**Stress-induced-phosphoprotein 1 (Hsp70/Hsp90-organizing) (stip1), Salmo salar**

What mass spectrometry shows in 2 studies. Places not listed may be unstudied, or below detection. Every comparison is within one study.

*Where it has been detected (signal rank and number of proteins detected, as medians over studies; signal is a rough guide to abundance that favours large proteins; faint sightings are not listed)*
• telencephalon | #240 of 9700 (1 study)
• pituitary gland | #280 of 9400 (1 study)
• optic tectum | #320 of 9400 (1 study)
• cerebellum | #320 of 9300 (1 study)
• medulla oblongata | #340 of 9100 (1 study)
• skin mucus | #580 of 860 (1 study)